# Tc00.1047053503971.50 (Trichohyalin-plectin-homology domain-containing protein), Trypanosoma cruzi [Q4CY35]

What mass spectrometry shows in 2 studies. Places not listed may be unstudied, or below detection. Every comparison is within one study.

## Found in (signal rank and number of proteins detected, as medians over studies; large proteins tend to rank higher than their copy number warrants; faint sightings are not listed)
epimastigotes; no. 1400 of 7500 (1 study)
trypomastigotes; no. 2000 of 3400 (1 study)
cultured cells; no. 2100 of 3200 (1 study)

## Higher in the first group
Trypanosoma cruzi Sylvio X10 metacyclic trypomastigotes purified from culture vs Trypanosoma cruzi Sylvio X10 epimastigotes from axenic culture; metacyclic trypomastigotes vs epimastigotes: 2.2× (n=4)